## PI 36:3

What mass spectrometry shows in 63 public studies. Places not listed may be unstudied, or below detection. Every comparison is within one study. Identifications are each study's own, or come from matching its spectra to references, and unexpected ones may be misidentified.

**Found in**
• blood plasma (Homo sapiens) [7 studies]
• liver (Mus musculus) [4 studies]
• head (Drosophila melanogaster) [3 studies]
• kidney (Mus musculus) [3 studies]
• white adipose tissue (Mus musculus) [3 studies]
• sciatic nerve (Mus musculus) [3 studies]
• blood serum (Homo sapiens) [2 studies]
• skeletal muscle (Mus musculus) [2 studies]
• blood plasma (Mus musculus) [2 studies]
• cerebral cortex (Mus musculus) [2 studies]
• blood serum (Mus musculus) [2 studies]
• brain (Mus musculus) [2 studies]
• heart (Mus musculus) [2 studies]
• blood plasma (Rattus norvegicus) [2 studies]
• cultured cells (Trypanosoma brucei brucei) [2 studies]
• eggs (Aedes albopictus) [1 study]
• bulb (Allium sativum) [1 study]
• shoot (Arabidopsis thaliana) [1 study]
• leaf (Arabidopsis thaliana) [1 study]
• root (Arabidopsis thaliana) [1 study]
• blood plasma (Canis lupus familiaris) [1 study]
• fruit (Fragaria x ananassa) [1 study]
• HEK293 cells (Homo sapiens) [1 study]
• MDA-MB-468 cells (Homo sapiens) [1 study]
• white adipose tissue (Homo sapiens) [1 study]
• Huh7 cells (Homo sapiens) [1 study]
• Huh-7 Lok cells (Homo sapiens) [1 study]
• GSC 8-11 cells (Homo sapiens) [1 study]
• skeletal muscle (Homo sapiens) [1 study]
• muscle (Homo sapiens) [1 study]
• liver (Homo sapiens) [1 study]
• BT-549 cells (Homo sapiens) [1 study]
• 22Rv1 cells (Homo sapiens) [1 study]
• BE(1)N cells (Homo sapiens) [1 study]
• BE(2) cells (Homo sapiens) [1 study]
• CHLA-122 cells (Homo sapiens) [1 study]
• CHLA-136 cells (Homo sapiens) [1 study]
• CHLA-15 cells (Homo sapiens) [1 study]
• CHLA-20 cells (Homo sapiens) [1 study]
• COG-N-144 cells (Homo sapiens) [1 study]
• COG-N-145 cells (Homo sapiens) [1 study]
• hepatocytes (Homo sapiens) [1 study]
• umbilical cord blood plasma (Homo sapiens) [1 study]
• cord blood plasma (Homo sapiens) [1 study]
• brain organoids (Homo sapiens) [1 study]
• A375 cells (Homo sapiens) [1 study]
• HCT116 spheroids (Homo sapiens) [1 study]
• HT-29 spheroids (Homo sapiens) [1 study]
• A549-ACE2 cells (Homo sapiens) [1 study]
• C2C12 cells (Mus musculus) [1 study]
• adrenal gland (Mus musculus) [1 study]
• brown adipose tissue (Mus musculus) [1 study]
• ear skin (Mus musculus) [1 study]
• eye (Mus musculus) [1 study]
• feces (Mus musculus) [1 study]
• small intestine (Mus musculus) [1 study]
• testis (Mus musculus) [1 study]
• retina (Mus musculus) [1 study]
• dorsal root ganglion (Mus musculus) [1 study]
• epididymal adipose tissue (Mus musculus) [1 study]
• RAW264.7 cells (Mus musculus) [1 study]
• gastroesophageal junction (Mus musculus) [1 study]
• basal ganglia (Mus musculus) [1 study]
• cerebellum (Mus musculus) [1 study]
• hippocampus (Mus musculus) [1 study]
• hypothalamus (Mus musculus) [1 study]
• medulla (Mus musculus) [1 study]
• midbrain (Mus musculus) [1 study]
• olfactory bulb (Mus musculus) [1 study]
• pons (Mus musculus) [1 study]
• thalamus (Mus musculus) [1 study]
• entorhinal cortex (Mus musculus) [1 study]
• primary visual cortex (Mus musculus) [1 study]
• cortical neurons (Mus musculus) [1 study]
• CH12 cells (Mus musculus) [1 study]
• lung airways (Mus musculus) [1 study]
• lung (Mus musculus) [1 study]
• lung (Mus musculus with Mycobacterium tuberculosis) [1 study]
• spinal cord (Mus musculus) [1 study]
• Neuro2A cells (Mus musculus) [1 study]
• embryonic cerebral cortex (Mus musculus) [1 study]
• embryonic brain hemisphere (Mus musculus) [1 study]
• leaf (Ocimum basilicum) [1 study]
• distal colon (Rattus norvegicus) [1 study]
• colon (Rattus norvegicus) [1 study]
• intestinal neoplasm (Rattus norvegicus) [1 study]
• blood serum (Rattus norvegicus) [1 study]
• heart (Rattus norvegicus) [1 study]
• lung (Rattus norvegicus) [1 study]
• liver (Rattus norvegicus) [1 study]
• fruit (Solanum lycopersicum) [1 study]

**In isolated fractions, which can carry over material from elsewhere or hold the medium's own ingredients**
• corpus luteum, lipid droplets (Bos taurus) [1 study]
• skeletal muscle, mitochondria (Homo sapiens) [1 study]
• RAW264.7 cells, dense microsomes (Mus musculus) [1 study]
• RAW264.7 cells, mitochondria (Mus musculus) [1 study]
• RAW264.7 cells, plasma membrane (Mus musculus) [1 study]
• skeletal muscle, mitochondria (Mus musculus) [1 study]

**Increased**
• blood plasma of rats fed a high-fat diet; after meal vs before meal, high-fat diet: 1.7-fold (n=10)
• serum of adult male C57BL/6 mice; deoxycholic acid in drinking water vs plain water, both on high-fat diet: 1.5-fold (n=11)
• brown adipose tissue of 8-10 week old male C57BL/6J mice; Fads2 knockout vs wild type: 3.1-fold (n=3)
• human BT-549 breast cancer cells; eleostearic acid (25 µM, 8 h) vs vehicle, both with non-targeting siRNA: 1.6-fold (n=3)
• human BT-549 breast cancer cells; eleostearic acid (25 µM, 8 h) vs vehicle, both with ACSL1 siRNA: 1.7-fold (n=3)
• cultured bloodstream-form Trypanosoma brucei brucei strain 427 cells; MMV688776 (0.5 µM, 5 h) vs DMSO: 1.7-fold (n=3)
• cultured bloodstream-form Trypanosoma brucei brucei strain 427 cells; MMV688796 (0.5 µM, 5 h) vs DMSO: 1.6-fold (n=3)
• cultured bloodstream-form Trypanosoma brucei brucei strain 427 cells; MMV688797 (0.5 µM, 5 h) vs DMSO: 1.6-fold (n=4)
• ear skin of 8-10 week old male C57BL/6J mice; Fads2 knockout vs wild type: 1.7-fold (n=3)
• human HCT 116 colorectal cancer spheroids; cerulenin (IC50, 48 h) vs control: 1.7-fold (n=5)
• left ventricle heart tissue of mice; infarct region 3 h after ischemia/reperfusion vs sham control: 2.7-fold (n=6)
• left ventricle heart tissue of mice; border region 3 h after ischemia/reperfusion vs sham control: 1.8-fold (n=6)
• liver of 8-10 week old male C57BL/6J mice; Fads2 knockout vs wild type: 1.6-fold (n=3)
• liver biopsies from human patients; cirrhosis vs normal liver: 1.6-fold (n=20)
• lung of adult female BALB/c mice; 12 weeks after Mycobacterium tuberculosis infection vs uninfected: 1.7-fold (n=5)
• lung of adult female BALB/c mice; 4 weeks after Mycobacterium tuberculosis infection vs uninfected: 2.7-fold (n=6)
• skeletal muscle of 8-10 week old male C57BL/6J mice; Fads2 knockout vs wild type: 1.9-fold (n=3)
• testis of 8-10 week old male C57BL/6J mice; Fads2 knockout vs wild type: 9.4-fold (n=3)

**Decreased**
• blood plasma of fasted adult Beagle dogs in the prednisolone study; prednisolone (3 days) vs before treatment: 2.5-fold (n=8)
• serum of adult male C57BL/6 mice; high-fat diet vs chow diet, both with plain water: 1.8-fold (n=11)
• serum of Plp1-iCKO-Myrf mice; Sob-AM2 chow vs control chow in Cre-positive mice, 18 weeks after tamoxifen: 2.4-fold (n=8)
• cerebellum of male and female C57BL/6NCrl mice; 16 weeks vs 3 weeks old: 2.4-fold (n=16)
• heart of male Sprague-Dawley rats; ginseng total secondary saponins (200 mg/kg, 4 weeks) vs untreated, in myocardial ischemia model: 3-fold (n=6)

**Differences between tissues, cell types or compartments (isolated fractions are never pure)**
• Mus musculus; cerebellum vs cerebral cortex, both 16 weeks old: 5-fold lower (n=16)